== NDUFAB1 – Acyl carrier protein, Canis lupus ==

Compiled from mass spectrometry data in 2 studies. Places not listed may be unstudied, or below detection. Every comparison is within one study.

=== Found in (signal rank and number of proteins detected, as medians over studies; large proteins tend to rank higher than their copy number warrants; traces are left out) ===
- endothelial colony-forming cells | rank 1000 of 7200 (1 study)

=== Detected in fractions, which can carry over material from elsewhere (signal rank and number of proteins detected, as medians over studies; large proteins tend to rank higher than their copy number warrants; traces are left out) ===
- jejunum, mucus | rank 950 of 3500 (1 study)
- proximal colon, mucus | rank 960 of 3200 (1 study)